# Tubulin-folding cofactor B (Tbcb) in Rattus norvegicus

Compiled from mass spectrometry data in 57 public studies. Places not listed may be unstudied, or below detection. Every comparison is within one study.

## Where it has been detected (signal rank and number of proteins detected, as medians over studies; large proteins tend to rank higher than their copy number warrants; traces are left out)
medial prefrontal cortex | no. 360 of 4500 (1 study)
trigeminal ganglion | no. 470 of 4800 (1 study)
nucleus accumbens | no. 540 of 5900 (2 studies, 410 to 660)
cortical neurons | no. 490 of 4700 (1 study)
cerebellar white matter | no. 580 of 4900 (1 study)
testis | no. 650 of 4400 (2 studies, 620 to 690)
visual cortex | no. 440 of 1900 (1 study)
INS-1 cells | no. 740 of 5000 (1 study)
cerebral cortex | no. 690 of 3900 (1 study)
INS-1E cells | no. 900 of 6300 (2 studies, 590 to 1200)
frontal cortex | no. 880 of 5800 (2 studies, 810 to 950)
cultured neuronal cells | no. 940 of 6300 (1 study)
spinal cord | no. 1000 of 6700 (2 studies, 560 to 1500)
brain | no. 710 of 3300 (4 studies, 640 to 860)
cerebellum molecular layer | no. 930 of 5100 (1 study)
hippocampus | no. 900 of 4600 (8 studies, middle half 580 to 980)
NR8383 cells | no. 1100 of 6000 (1 study)
medial amygdala | no. 1000 of 4500 (1 study)
lung | no. 1400 of 7600 (2 studies)
PC12 cells | no. 1200 of 3900 (1 study)
neocortex | no. 1200 of 3300 (1 study)
cardiomyocytes | no. 1200 of 3500 (2 studies, 980 to 1400)
RCS cells | no. 1200 of 3400 (1 study)
astrocytes | no. 1200 of 3700 (1 study)
bone marrow mesenchymal stromal cells | no. 1800 of 7300 (1 study)
kidney | no. 1800 of 6200 (4 studies, 1300 to 2800)
left atrium | no. 1700 of 5600 (1 study)
right atrium | no. 1800 of 5700 (1 study)
glomerulus | no. 2000 of 6200 (1 study)
cardiac fibroblasts | no. 1300 of 2800 (1 study)
submandibular gland | no. 1800 of 4700 (1 study)
kidney tubules | no. 2100 of 5900 (1 study)
spinal dorsal horn | no. 1200 of 1700 (1 study)
left ventricle | no. 2200 of 5400 (1 study)
right ventricle | no. 2200 of 5300 (1 study)
liver | no. 1800 of 3600 (6 studies, 1200 to 2200)
heart left ventricle | no. 1800 of 3300 (2 studies)
heart | no. 2100 of 4500 (4 studies, 1700 to 2600)
ovary | no. 1600 of 2400 (1 study)
cardiomyocyte-neuron co-culture | no. 1600 of 2500 (1 study)
skeletal muscle | no. 1900 of 3400 (1 study)
atrial cardiomyocytes | no. 2200 of 4400 (1 study)
neurointermediate lobe of pituitary | no. 4900 of 7800 (1 study)

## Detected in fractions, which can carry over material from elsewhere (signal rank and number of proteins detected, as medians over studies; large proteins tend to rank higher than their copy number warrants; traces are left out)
INS-1E cells, cytoplasm | no. 470 of 6800 (1 study)
cultured neuronal cells, culture medium | no. 690 of 2900 (1 study)
frontal cortex, synaptosomes | no. 1200 of 6700 (1 study)
hippocampus, synaptoneurosomes | no. 880 of 3800 (1 study)

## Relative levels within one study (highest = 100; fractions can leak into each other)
testis 100, lung 35, kidney 29, skeletal muscle 21
fractions of INS-1E cells: cytoplasm 100, whole 24, nucleus 1, membranes 1

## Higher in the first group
Tbx18 transduction vs GFP transduction [neonatal rat ventricular myocytes in culture]: 1.4-fold (n=5)

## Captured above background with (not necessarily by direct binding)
AKAP2 immunoprecipitation vs control IgG [anti-AKAP2 immunoprecipitations from primary rat cardiac fibroblasts]: 8-fold (n=3)

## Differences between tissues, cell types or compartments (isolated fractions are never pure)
brain vs liver [Rattus norvegicus]: 1.9-fold higher (n=3)
cytoplasm vs total lysate [Rattus norvegicus INS-1E cells]: 3-fold higher (n=3)
membrane fraction vs total lysate [Rattus norvegicus INS-1E cells]: 50-fold lower (n=3)
nucleus vs total lysate [Rattus norvegicus INS-1E cells]: 35-fold lower (n=3)
testis vs kidney [Rattus norvegicus]: 3.6-fold higher (n=4)
testis vs liver [Rattus norvegicus]: 2-fold higher (n=3)